== Pseudomonas putida argB (Acetylglutamate kinase) [P59300] ==

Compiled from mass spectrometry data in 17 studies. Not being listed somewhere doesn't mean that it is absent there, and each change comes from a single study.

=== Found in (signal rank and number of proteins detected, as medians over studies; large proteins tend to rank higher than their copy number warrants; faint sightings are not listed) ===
- cultured cells | no. 340 of 2000 (16 studies, middle half 300 to 400)

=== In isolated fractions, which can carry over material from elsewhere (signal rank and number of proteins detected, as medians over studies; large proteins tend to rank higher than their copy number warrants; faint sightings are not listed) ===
- cultured cells, membranes | no. 250 of 2400 (1 study)

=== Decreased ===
- engineered Pseudomonas putida KT2440 strain 2162 cells; gacA deletion vs parent strain: 1.8× (n=4)